== Whole-cell proteome of human Ramos B cells expressing wild-type CD79b (rows 1–380 of 6840) ==

Ramos is a human Burkitt lymphoma B cell line that carries a surface IgM B cell receptor. In this receptor, the antibody chains pair with the CD79a/CD79b (Igα/Igβ) heterodimer, which carries the signalling motifs. These cells carry the normal CD79b sequence and serve as the reference for variants mutated in a conserved transmembrane motif of CD79b. Cells were lysed in a mild detergent buffer, and the whole lysate was analysed.

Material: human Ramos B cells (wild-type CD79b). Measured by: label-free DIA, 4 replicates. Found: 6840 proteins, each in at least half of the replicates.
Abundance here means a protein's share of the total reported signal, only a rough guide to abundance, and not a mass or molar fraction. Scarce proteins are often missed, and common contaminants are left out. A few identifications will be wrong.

1. ACTG1 – Actin gamma 1: 2.5%
2. PPIA – Peptidyl-prolyl cis-trans isomerase A: 1.6%
3. HSP90AA1 – Heat shock protein HSP 90-alpha: 1.3%
4. EEF1A1 – Elongation factor 1-alpha: 1.2%
5. GAPDH – Glyceraldehyde-3-phosphate dehydrogenase: 1.2%
6. TUBA4A – Tubulin alpha-4A chain: 1.1%
7. HSP90AB1 – Heat shock protein HSP 90-beta: 1%
8. HSPA8 – Heat shock cognate 71 kDa protein: 0.97%
9. ENO1 – Alpha-enolase: 0.91%
10. HMGB1 – High mobility group protein B1: 0.81%
11. NME1 – Nucleoside diphosphate kinase A: 0.78%
12. LDHB – L-lactate dehydrogenase B chain: 0.7%
13. LDHA – L-lactate dehydrogenase A chain: 0.69%
14. PKM – Pyruvate kinase: 0.67%
15. PRDX1 – Peroxiredoxin-1: 0.57%
16. EEF2 – Elongation factor 2: 0.56%
17. ALDOA – Fructose-bisphosphate aldolase A: 0.51%
18. TUBB – Tubulin beta chain: 0.49%
19. RPL3 – Large ribosomal subunit protein uL3: 0.46%
20. TXN – Thioredoxin: 0.41%
21. EIF4A1 – Eukaryotic initiation factor 4A-I: 0.39%
22. PGAM1 – Phosphoglycerate mutase 1: 0.39%
23. RPL7A – Large ribosomal subunit protein eL8: 0.38%
24. RPS7 – Small ribosomal subunit protein eS7: 0.37%
25. EZR – Ezrin: 0.35%
26. PGM2 – Phosphopentomutase: 0.35%
27. NPM1 – Nucleophosmin: 0.35%
28. RPL6 – Large ribosomal subunit protein eL6: 0.34%
29. GPI – Glucose-6-phosphate isomerase: 0.33%
30. RAN – GTP-binding nuclear protein Ran: 0.33%
31. RPS19 – Small ribosomal subunit protein eS19: 0.31%
32. RPS9 – Small ribosomal subunit protein uS4: 0.3%
33. EEF1G – Elongation factor 1-gamma: 0.3%
34. RPS29 – Small ribosomal subunit protein uS14: 0.29%
35. RPS4X – Small ribosomal subunit protein eS4, X isoform: 0.29%
36. LASP1 – LIM and SH3 domain protein 1: 0.29%
37. EIF4A3 – Eukaryotic initiation factor 4A-III: 0.28%
38. HSPD1 – 60 kDa heat shock protein, mitochondrial: 0.28%
39. CORO1A – Coronin-1A: 0.28%
40. LCP1 – Plastin-2: 0.28%
41. NME2P1 – Putative nucleoside diphosphate kinase: 0.27%
42. HSP90B1 – Endoplasmin: 0.27%
43. RPL36 – Large ribosomal subunit protein eL36: 0.27%
44. HSPA5 – Endoplasmic reticulum chaperone BiP: 0.27%
45. P4HB – Protein disulfide-isomerase: 0.26%
46. YBX1 – Y-box binding protein 1: 0.25%
47. MAPRE1 – Microtubule-associated protein RP/EB family member 1: 0.25%
48. RPL17 – Large ribosomal subunit protein uL22: 0.25%
49. TPI1 – Triosephosphate isomerase: 0.24%
50. RPL27 – Large ribosomal subunit protein eL27: 0.23%
51. RPL39/RPL39P5 – Large ribosomal subunit protein eL39: 0.23%
52. TPT1 – Translationally-controlled tumor protein: 0.22%
53. RPL7 – Large ribosomal subunit protein uL30: 0.22%
54. RPL13A – Large ribosomal subunit protein uL13: 0.22%
55. NCL – Nucleolin: 0.22%
56. PGK1 – Phosphoglycerate kinase 1: 0.21%
57. RPL15 – Large ribosomal subunit protein eL15: 0.21%
58. YWHAE – 14-3-3 protein epsilon: 0.21%
59. RPS10 – Small ribosomal subunit protein eS10: 0.2%
60. RPS2 – Small ribosomal subunit protein uS5: 0.2%
61. CALR – Calreticulin: 0.2%
62. SET – Protein SET: 0.2%
63. PSMA1 – Proteasome subunit alpha type-1: 0.19%
64. RPS13 – Small ribosomal subunit protein uS15: 0.19%
65. HMGB2 – High mobility group protein B2: 0.19%
66. RAD50 – DNA repair protein RAD50: 0.19%
67. RPL27A – Large ribosomal subunit protein uL15: 0.19%
68. HNRNPA1 – Heterogeneous nuclear ribonucleoprotein A1: 0.18%
69. RPL4 – Large ribosomal subunit protein uL4: 0.18%
70. RPL5 – Large ribosomal subunit protein uL18: 0.18%
71. CCT6A – T-complex protein 1 subunit zeta: 0.18%
72. ARHGDIA – Rho GDP-dissociation inhibitor 1: 0.17%
73. ATP5F1A – ATP synthase F(1) complex subunit alpha, mitochondrial: 0.17%
74. HSPA9 – Stress-70 protein, mitochondrial: 0.17%
75. CCT8 – T-complex protein 1 subunit theta: 0.17%
76. NME1-NME2 – Nucleoside diphosphate kinase: 0.17%
77. RPS16 – Small ribosomal subunit protein uS9: 0.17%
78. RPL21 – Large ribosomal subunit protein eL21: 0.16%
79. RPL23A – Large ribosomal subunit protein uL23: 0.16%
80. CHORDC1 – Cysteine and histidine-rich domain-containing protein 1: 0.16%
81. PA2G4 – Proliferation-associated protein 2G4: 0.16%
82. SPTAN1 – Spectrin alpha chain, non-erythrocytic 1: 0.16%
83. MIF – Macrophage migration inhibitory factor: 0.16%
84. RPL8 – Large ribosomal subunit protein uL2: 0.16%
85. RPL18 – Large ribosomal subunit protein eL18: 0.16%
86. CCT2 – T-complex protein 1 subunit beta: 0.16%
87. RPS23 – Small ribosomal subunit protein uS12: 0.15%
88. ATP5F1B – ATP synthase F(1) complex subunit beta, mitochondrial: 0.15%
89. UCHL1 – Ubiquitin carboxyl-terminal hydrolase isozyme L1: 0.15%
90. NAP1L4 – Nucleosome assembly protein 1-like 4: 0.15%
91. RPL10 – Large ribosomal subunit protein uL16: 0.15%
92. RAC2 – Ras-related C3 botulinum toxin substrate 2: 0.15%
93. FASN – Fatty acid synthase: 0.15%
94. RPS3A – Small ribosomal subunit protein eS1: 0.15%
95. PRDX4 – Peroxiredoxin-4: 0.15%
96. PSME2 – Proteasome activator complex subunit 2: 0.15%
97. SERBP1 – SERPINE1 mRNA-binding protein 1: 0.15%
98. HNRNPK – Heterogeneous nuclear ribonucleoprotein K: 0.15%
99. CDK11B – Cyclin-dependent kinase 11B: 0.15%
100. MDH1 – Malate dehydrogenase, cytoplasmic: 0.15%
101. PTGES3 – Prostaglandin E synthase 3: 0.15%
102. RPS15A – Small ribosomal subunit protein uS8: 0.15%
103. ARHGDIB – Rho GDP-dissociation inhibitor 2: 0.15%
104. ARF1 – ADP-ribosylation factor 1: 0.15%
105. GBF1 – Golgi-specific brefeldin A-resistance guanine nucleotide exchange factor 1: 0.14%
106. COA4 – Cytochrome c oxidase assembly factor 4 homolog, mitochondrial: 0.14%
107. AHCY – Adenosylhomocysteinase: 0.14%
108. CCT5 – T-complex protein 1 subunit epsilon: 0.14%
109. MYL6 – Myosin light polypeptide 6: 0.14%
110. TUFM – Elongation factor Tu, mitochondrial: 0.14%
111. RPS6 – Small ribosomal subunit protein eS6: 0.14%
112. CHTOP – Chromatin target of PRMT1 protein: 0.14%
113. NAA15 – N-alpha-acetyltransferase 15, NatA auxiliary subunit: 0.14%
114. TPM3 – Tropomyosin 3: 0.13%
115. PRDX3 – Thioredoxin-dependent peroxide reductase, mitochondrial: 0.13%
116. GSTP1 – Glutathione S-transferase P: 0.13%
117. XRCC5 – X-ray repair cross-complementing protein 5: 0.13%
118. H2AC11/H2AC7/H2AC12/… – Histone H2A type 1: 0.13%
119. SNRPG – Small nuclear ribonucleoprotein G: 0.13%
120. COPB2 – Coatomer subunit beta': 0.13%
121. NUDC – Nuclear migration protein nudC: 0.13%
122. STIP1 – Stress-induced-phosphoprotein 1: 0.13%
123. RPL14 – Large ribosomal subunit protein eL14: 0.13%
124. PHB1 – Prohibitin 1: 0.13%
125. HINT1 – Adenosine 5'-monophosphoramidase HINT1: 0.13%
126. GDI2 – Rab GDP dissociation inhibitor beta: 0.13%
127. OAT – Ornithine aminotransferase, mitochondrial: 0.13%
128. RPL26 – Large ribosomal subunit protein uL24: 0.13%
129. RPS8 – Small ribosomal subunit protein eS8: 0.13%
130. RPL32 – Large ribosomal subunit protein eL32: 0.13%
131. RPS15 – Small ribosomal subunit protein uS19: 0.13%
132. COX4I1 – Cytochrome c oxidase subunit 4 isoform 1, mitochondrial: 0.13%
133. RPS12 – Small ribosomal subunit protein eS12: 0.13%
134. UBA52 – Ubiquitin-ribosomal protein eL40 fusion protein: 0.13%
135. PFN1 – Profilin-1: 0.13%
136. SHMT2 – Serine hydroxymethyltransferase, mitochondrial: 0.13%
137. PAICS – Bifunctional phosphoribosylaminoimidazole carboxylase/phosphoribosylaminoimidazole succinocarboxamide synthetase: 0.12%
138. ATP5PO – ATP synthase peripheral stalk subunit OSCP, mitochondrial: 0.12%
139. RPS3 – Small ribosomal subunit protein uS3: 0.12%
140. ACLY – ATP-citrate synthase: 0.12%
141. PDIA6 – Protein disulfide-isomerase A6: 0.12%
142. PAM16 – Coronin: 0.12%
143. RACK1 – Small ribosomal subunit protein RACK1: 0.12%
144. TCP1 – T-complex protein 1 subunit alpha: 0.12%
145. DUT – Deoxyuridine 5'-triphosphate nucleotidohydrolase, mitochondrial: 0.12%
146. SYNCRIP – Heterogeneous nuclear ribonucleoprotein Q: 0.12%
147. CCT4 – T-complex protein 1 subunit delta: 0.12%
148. CCT3 – T-complex protein 1 subunit gamma: 0.12%
149. PDIA3 – Protein disulfide-isomerase A3: 0.12%
150. TKT – Transketolase: 0.11%
151. RPS20 – Small ribosomal subunit protein uS10: 0.11%
152. CCT7 – T-complex protein 1 subunit eta: 0.11%
153. RPS27 – Small ribosomal subunit protein eS27: 0.11%
154. RPLP0 – Large ribosomal subunit protein uL10: 0.11%
155. RPS17 – Small ribosomal subunit protein eS17: 0.11%
156. CS – Citrate synthase, mitochondrial: 0.11%
157. TALDO1 – Transaldolase: 0.11%
158. SQSTM1 – Sequestosome-1: 0.11%
159. RPS26 – Small ribosomal subunit protein eS26: 0.11%
160. HSPE1 – 10 kDa heat shock protein, mitochondrial: 0.11%
161. XRCC6 – X-ray repair cross-complementing protein 6: 0.11%
162. SSB – Lupus La protein: 0.11%
163. STMN1 – Stathmin: 0.11%
164. PSMA6 – Proteasome subunit alpha type-6: 0.11%
165. YWHAG – 14-3-3 protein gamma: 0.11%
166. PABPC1 – Polyadenylate-binding protein: 0.1%
167. PARP1 – Poly [ADP-ribose] polymerase 1: 0.1%
168. RPS14 – Small ribosomal subunit protein uS11: 0.1%
169. ATP5PB – ATP synthase peripheral stalk subunit b, mitochondrial: 0.1%
170. FKBP4 – Peptidyl-prolyl cis-trans isomerase FKBP4: 0.1%
171. HNRNPD – Heterogeneous nuclear ribonucleoprotein D0: 0.1%
172. RPL23 – Large ribosomal subunit protein uL14: 0.1%
173. EIF3A – Eukaryotic translation initiation factor 3 subunit A: 0.1%
174. RPL36AL – Ribosomal protein eL42-like: 0.1%
175. HNRNPM – Heterogeneous nuclear ribonucleoprotein M: 0.098%
176. RPS18 – Small ribosomal subunit protein uS13: 0.098%
177. ATP5MG – ATP synthase F(0) complex subunit g, mitochondrial: 0.097%
178. YWHAZ – 14-3-3 protein zeta/delta: 0.096%
179. RPS21 – Small ribosomal subunit protein eS21: 0.096%
180. TBCA – Tubulin-specific chaperone A: 0.096%
181. RPL34 – Large ribosomal subunit protein eL34: 0.094%
182. PNP – Purine nucleoside phosphorylase: 0.094%
183. RPL10A – Large ribosomal subunit protein uL1: 0.094%
184. GOT2 – Aspartate aminotransferase, mitochondrial: 0.094%
185. YARS1 – Tyrosine--tRNA ligase, cytoplasmic: 0.093%
186. EEF1D – Eukaryotic translation elongation factor 1 delta: 0.092%
187. WARS1 – Tryptophan--tRNA ligase, cytoplasmic: 0.092%
188. PSME3 – Proteasome activator complex subunit 3: 0.091%
189. SDHA – Succinate dehydrogenase [ubiquinone] flavoprotein subunit, mitochondrial: 0.091%
190. PABPC4 – Polyadenylate-binding protein: 0.091%
191. ALYREF – Aly/REF export factor: 0.09%
192. VCP – Transitional endoplasmic reticulum ATPase: 0.09%
193. GART – Trifunctional purine biosynthetic protein adenosine-3: 0.09%
194. HCLS1 – Hematopoietic lineage cell-specific protein: 0.09%
195. GCN1 – Stalled ribosome sensor GCN1: 0.089%
196. RPL35 – Large ribosomal subunit protein uL29: 0.089%
197. CALM1/CALM2/CALM3 – Calmodulin-1: 0.089%
198. OSTF1 – Osteoclast-stimulating factor 1: 0.089%
199. CANX – Calnexin: 0.088%
200. PSMB8 – Proteasome subunit beta type-8: 0.088%
201. RPSA – Small ribosomal subunit protein uS2: 0.087%
202. PTMA – Prothymosin alpha: 0.087%
203. PSMA7 – Proteasome subunit alpha type-7: 0.087%
204. ARPC2 – Actin-related protein 2/3 complex subunit 2: 0.087%
205. TUBB4B – Tubulin beta-4B chain: 0.087%
206. RPL13 – Large ribosomal subunit protein eL13: 0.087%
207. RPS24 – Small ribosomal subunit protein eS24: 0.087%
208. CLTC – Clathrin heavy chain 1: 0.086%
209. ATIC – Bifunctional purine biosynthesis protein ATIC: 0.085%
210. YWHAQ – 14-3-3 protein theta: 0.085%
211. MDH2 – Malate dehydrogenase, mitochondrial: 0.085%
212. GOLGA3 – Golgin subfamily A member 3: 0.084%
213. PPIB – Peptidyl-prolyl cis-trans isomerase B: 0.084%
214. PAPOLG – Poly(A) polymerase gamma: 0.084%
215. YWHAB – 14-3-3 protein beta/alpha: 0.083%
216. CAPZB – F-actin-capping protein subunit beta: 0.083%
217. RPL19 – Large ribosomal subunit protein eL19: 0.082%
218. ACTN4 – Alpha-actinin-4: 0.082%
219. FEN1 – Flap endonuclease 1: 0.081%
220. ANP32B – Acidic leucine-rich nuclear phosphoprotein 32 family member B: 0.081%
221. SND1 – Staphylococcal nuclease domain-containing protein 1: 0.081%
222. RANBP1 – Ran-specific GTPase-activating protein: 0.081%
223. H3-7 – Histone H3-7: 0.081%
224. G3BP1 – Ras GTPase-activating protein-binding protein 1: 0.08%
225. MYH9 – Myosin-9: 0.08%
226. PRDX2 – Peroxiredoxin-2: 0.078%
227. PTBP1 – Polypyrimidine tract-binding protein 1: 0.078%
228. RPL28 – Large ribosomal subunit protein eL28: 0.077%
229. ACAT1 – Acetyl-CoA acetyltransferase, mitochondrial: 0.077%
230. ALDOC – Fructose-bisphosphate aldolase C: 0.077%
231. RPL22 – Large ribosomal subunit protein eL22: 0.076%
232. BAG6 – Large proline-rich protein BAG6: 0.076%
233. SLC3A2 – Amino acid transporter heavy chain SLC3A2: 0.076%
234. RBBP7 – Histone-binding protein RBBP7: 0.076%
235. RPL30 – Large ribosomal subunit protein eL30: 0.076%
236. RPS11 – Small ribosomal subunit protein uS17: 0.075%
237. PHB2 – Prohibitin-2: 0.075%
238. RPL12 – Large ribosomal subunit protein uL11: 0.074%
239. LMAN1 – Protein ERGIC-53: 0.074%
240. BTF3 – Transcription factor BTF3: 0.074%
241. PRKAR1A – cAMP-dependent protein kinase type I-alpha regulatory subunit: 0.074%
242. CD38 – ADP-ribosyl cyclase/cyclic ADP-ribose hydrolase 1: 0.074%
243. LSP1 – Lymphocyte-specific protein 1: 0.074%
244. ASNS – Asparagine synthetase [glutamine-hydrolyzing]: 0.073%
245. EIF4B – Eukaryotic translation initiation factor 4B: 0.073%
246. TRIM28 – Transcription intermediary factor 1-beta: 0.073%
247. PSMB1 – Proteasome subunit beta type-1: 0.073%
248. RPS25 – Small ribosomal subunit protein eS25: 0.072%
249. HNRNPF – Heterogeneous nuclear ribonucleoprotein F: 0.072%
250. RPL38 – Large ribosomal subunit protein eL38: 0.072%
251. ATP5F1C – ATP synthase F(1) complex subunit gamma, mitochondrial: 0.071%
252. CDK1 – Cyclin-dependent kinase 1: 0.071%
253. DARS1 – Aspartate--tRNA ligase, cytoplasmic: 0.071%
254. UBE2I – SUMO-conjugating enzyme UBC9: 0.071%
255. SLC25A5 – ADP/ATP translocase 2: 0.07%
256. EIF4G1 – Eukaryotic translation initiation factor 4 gamma 1: 0.07%
257. PPP2R1A – Serine/threonine-protein phosphatase 2A 65 kDa regulatory subunit A alpha isoform: 0.069%
258. VDAC1 – Non-selective voltage-gated ion channel VDAC1: 0.069%
259. HNRNPC – Heterogeneous nuclear ribonucleoprotein C: 0.069%
260. DIDO1 – Death-inducer obliterator 1: 0.069%
261. PPIF – Peptidyl-prolyl cis-trans isomerase F, mitochondrial: 0.068%
262. HSPB1 – Heat shock protein beta-1: 0.068%
263. MAT2A – S-adenosylmethionine synthase isoform type-2: 0.068%
264. KPNB1 – Importin subunit beta-1: 0.068%
265. H1-2 – Histone H1.2: 0.068%
266. VDAC2 – Non-selective voltage-gated ion channel VDAC2: 0.068%
267. ARF5 – ADP-ribosylation factor 5: 0.067%
268. SEPTIN7 – Septin-7: 0.067%
269. NANP – N-acylneuraminate-9-phosphatase: 0.067%
270. HNRNPU – Heterogeneous nuclear ribonucleoprotein U: 0.067%
271. ANP32A – Acidic leucine-rich nuclear phosphoprotein 32 family member A: 0.067%
272. FDPS – Farnesyl pyrophosphate synthase: 0.067%
273. SNRPD1 – Small nuclear ribonucleoprotein Sm D1: 0.067%
274. GSPT1 – Eukaryotic peptide chain release factor GTP-binding subunit ERF3A: 0.067%
275. EIF3H – Eukaryotic translation initiation factor 3 subunit H: 0.066%
276. SF1 – Splicing factor 1: 0.066%
277. BOD1L1 – Biorientation of chromosomes in cell division protein 1-like 1: 0.066%
278. UTP4 – U3 small nucleolar RNA-associated protein 4 homolog: 0.066%
279. RPS5 – Small ribosomal subunit protein uS7: 0.065%
280. ATP5IF1 – ATPase inhibitor, mitochondrial: 0.065%
281. EIF5A – Eukaryotic translation initiation factor 5A-1: 0.065%
282. SAR1A – Small COPII coat GTPase SAR1A: 0.065%
283. ZNF267 – Zinc finger protein 267: 0.065%
284. ACAT2 – Acetyl-CoA acetyltransferase, cytosolic: 0.065%
285. HSD17B4 – Peroxisomal multifunctional enzyme type 2: 0.064%
286. ILF3 – Interleukin enhancer-binding factor 3: 0.064%
287. PSMA5 – Proteasome subunit alpha type-5: 0.064%
288. PSAT1 – Phosphoserine aminotransferase: 0.063%
289. CFL1 – Cofilin-1: 0.063%
290. UQCRC1 – Cytochrome b-c1 complex subunit 1, mitochondrial: 0.063%
291. PGD – 6-phosphogluconate dehydrogenase, decarboxylating: 0.063%
292. FAU – Ubiquitin-like FUBI-ribosomal protein eS30 fusion protein: 0.063%
293. SRSF3 – Serine/arginine-rich splicing factor 3: 0.062%
294. PRDX5 – Peroxiredoxin-5, mitochondrial: 0.062%
295. RPL18A – Large ribosomal subunit protein eL20: 0.062%
296. TSN – Translin: 0.062%
297. AK2 – Adenylate kinase 2, mitochondrial: 0.061%
298. RAB11A – Ras-related protein Rab-11A: 0.06%
299. GARS1 – Glycine--tRNA ligase: 0.06%
300. ACTR2 – Actin-related protein 2: 0.06%
301. PSMC6 – 26S proteasome regulatory subunit 10B: 0.06%
302. NAA10 – N-alpha-acetyltransferase 10: 0.06%
303. RHOA – Transforming protein RhoA: 0.059%
304. CACYBP – Calcyclin-binding protein: 0.059%
305. RPL29 – Large ribosomal subunit protein eL29: 0.059%
306. SLC25A3 – Solute carrier family 25 member 3: 0.059%
307. ACTR3 – Actin-related protein 3: 0.058%
308. EIF4H – Eukaryotic translation initiation factor 4H: 0.058%
309. HYOU1 – Hypoxia up-regulated protein 1: 0.058%
310. GANAB – Neutral alpha-glucosidase AB: 0.058%
311. PSMA2 – Proteasome subunit alpha type-2: 0.058%
312. MSN – Moesin: 0.058%
313. DCTN2 – Dynactin subunit 2: 0.058%
314. PPA1 – Inorganic pyrophosphatase: 0.058%
315. EPRS1 – Bifunctional glutamate/proline--tRNA ligase: 0.057%
316. HLA-A – HLA class I histocompatibility antigen, A alpha chain: 0.057%
317. FERMT3 – Fermitin family homolog 3: 0.057%
318. PPP1R2 – Protein phosphatase 1 regulatory inhibitor subunit 2: 0.057%
319. SOD1 – Superoxide dismutase [Cu-Zn]: 0.057%
320. PCNA – Proliferating cell nuclear antigen: 0.057%
321. PSMD9 – 26S proteasome non-ATPase regulatory subunit 9: 0.057%
322. RAC1 – Ras-related C3 botulinum toxin substrate 1: 0.056%
323. HSPA1A/HSPA1B – Heat shock 70 kDa protein 1A: 0.056%
324. BLMH – Bleomycin hydrolase: 0.056%
325. PHGDH – D-3-phosphoglycerate dehydrogenase: 0.056%
326. GLUD1 – Glutamate dehydrogenase 1, mitochondrial: 0.055%
327. PRKDC – DNA-dependent protein kinase catalytic subunit: 0.055%
328. ANP32E – Acidic leucine-rich nuclear phosphoprotein 32 family member E: 0.055%
329. USP15 – Ubiquitin carboxyl-terminal hydrolase 15: 0.055%
330. BIRC6 – Baculoviral IAP repeat containing 6: 0.054%
331. H4C1 – Histone H4: 0.054%
332. EIF3I – Eukaryotic translation initiation factor 3 subunit I: 0.054%
333. GSTO1 – Glutathione S-transferase omega-1: 0.054%
334. GEMIN4 – Gem-associated protein 4: 0.054%
335. PSME1 – Proteasome activator complex subunit 1: 0.054%
336. DHX15 – ATP-dependent RNA helicase DHX15: 0.054%
337. ILF2 – Interleukin enhancer-binding factor 2: 0.054%
338. GCA – Grancalcin: 0.054%
339. GRB2 – Growth factor receptor-bound protein 2: 0.054%
340. DHX9 – ATP-dependent RNA helicase A: 0.053%
341. HSPA4 – Heat shock 70 kDa protein 4: 0.053%
342. HLA-DRB1 – HLA class II histocompatibility antigen, DRB1 beta chain: 0.052%
343. MRPL28 – Large ribosomal subunit protein bL28m: 0.052%
344. RAB1B – Ras-related protein Rab-1B: 0.052%
345. CAD – Multifunctional protein CAD: 0.052%
346. PLOD3 – Multifunctional procollagen lysine hydroxylase and glycosyltransferase LH3: 0.052%
347. SDF2L1 – Stromal cell-derived factor 2-like protein 1: 0.052%
348. RCC2 – Protein RCC2: 0.052%
349. KHSRP – Far upstream element-binding protein 2: 0.052%
350. TRAP1 – Heat shock protein 75 kDa, mitochondrial: 0.052%
351. PSMA4 – Proteasome subunit alpha type-4: 0.051%
352. RPLP2 – Large ribosomal subunit protein P2: 0.051%
353. UQCRC2 – Cytochrome b-c1 complex subunit 2, mitochondrial: 0.051%
354. CAP1 – Adenylyl cyclase-associated protein 1: 0.05%
355. UBE2N – Ubiquitin-conjugating enzyme E2 N: 0.05%
356. SCO1 – Protein SCO1 homolog, mitochondrial: 0.05%
357. SRP72 – Signal recognition particle subunit SRP72: 0.05%
358. PSMB6 – Proteasome subunit beta type-6: 0.05%
359. PSMD6 – 26S proteasome non-ATPase regulatory subunit 6: 0.05%
360. UBA1 – Ubiquitin-like modifier-activating enzyme 1: 0.05%
361. PSMA3 – Proteasome subunit alpha type-3: 0.05%
362. PACSIN1 – Protein kinase C and casein kinase substrate in neurons protein 1: 0.05%
363. ZC3HAV1 – Zinc finger CCCH-type antiviral protein 1: 0.05%
364. MTHFD1 – C-1-tetrahydrofolate synthase, cytoplasmic: 0.05%
365. DYNC1H1 – Cytoplasmic dynein 1 heavy chain 1: 0.049%
366. OXSR1 – Serine/threonine-protein kinase OSR1: 0.049%
367. ACADM – Medium-chain specific acyl-CoA dehydrogenase, mitochondrial: 0.049%
368. DDX3X – ATP-dependent RNA helicase DDX3X: 0.049%
369. FABP5 – Fatty acid-binding protein 5: 0.049%
370. DDX39B – Spliceosome RNA helicase DDX39B: 0.048%
371. ATP5PD – ATP synthase peripheral stalk subunit d, mitochondrial: 0.048%
372. CYC1 – Cytochrome c1, heme protein, mitochondrial: 0.048%
373. SUGT1 – Protein SGT1 homolog: 0.048%
374. PSMB4 – Proteasome subunit beta type-4: 0.048%
375. NASP – Nuclear autoantigenic sperm protein: 0.048%
376. UQCRFS1 – Cytochrome b-c1 complex subunit Rieske, mitochondrial: 0.048%
377. DCK – Deoxycytidine kinase: 0.048%
378. NSRP1 – Nuclear speckle splicing regulatory protein 1: 0.048%
379. PEBP1 – Phosphatidylethanolamine-binding protein 1: 0.048%
380. SEC31A – SEC31 homolog A, COPII coat complex component: 0.048%

The most abundant proteins are cytoskeletal actin and tubulins, glycolytic enzymes (GAPDH, ENO1, PKM, LDHA/LDHB, ALDOA), HSP90 and HSP70 chaperones, translation elongation factors and ribosomal proteins, as expected for a fast-growing lymphoma line. The leukocyte actin-binding proteins coronin-1A and plastin-2 rank highly, consistent with a haematopoietic origin. Neprilysin (CD10), a germinal-centre marker typical of Burkitt lymphoma, is detected at low abundance.